LOC100305849 Uncharacterized protein, Glycine max

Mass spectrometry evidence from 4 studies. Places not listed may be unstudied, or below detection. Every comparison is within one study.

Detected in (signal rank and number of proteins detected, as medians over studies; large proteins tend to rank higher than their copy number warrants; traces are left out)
- alternative protein food: no. 200 of 4300 (1 study)
- tofu: no. 190 of 1300 (1 study)
- radicle: no. 410 of 3100 (1 study)
- miso (microbial community with Glycine max): no. 410 of 1200 (1 study)
- tempeh (microbial community with Glycine max): no. 430 of 1100 (1 study)
- root: no. 1300 of 5500 (1 study)

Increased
- 50 mM CaCl2 vs water, in radicles of germinating soybean seeds: 1.6× (n=3)
- flooding (2 days) vs non-flooded, in wild type, in roots including hypocotyl of 4-day-old soybean seedlings, cultivar Enrei: 1.9× (n=3)
- flooding (2 days) vs non-flooded, in mutant line, in roots including hypocotyl of 4-day-old soybean seedlings, flooding-tolerant mutant line: 1.9× (n=3)